== Danio rerio ablim2 – Actin-binding LIM protein family, member 2 ==

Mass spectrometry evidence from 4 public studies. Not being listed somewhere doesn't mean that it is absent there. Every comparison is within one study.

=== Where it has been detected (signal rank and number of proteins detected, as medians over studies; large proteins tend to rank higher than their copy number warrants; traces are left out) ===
embryo	no. 2400 of 7700 (1 study)
ventricle	no. 1900 of 5000 (1 study)
atrium	no. 2100 of 5300 (1 study)
larval trunk	no. 2500 of 5700 (1 study)
larva	no. 2800 of 6000 (1 study)